TJP1 Tight junction protein 1, Felis catus

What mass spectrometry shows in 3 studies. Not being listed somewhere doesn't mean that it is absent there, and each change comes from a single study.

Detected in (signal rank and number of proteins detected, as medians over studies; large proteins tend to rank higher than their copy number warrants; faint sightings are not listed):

* connective tissue — #320 of 1800 (1 study)
* oocytes — #690 of 3200 (1 study)
* renal cortex — #790 of 2600 (1 study)
* renal medulla — #850 of 2400 (1 study)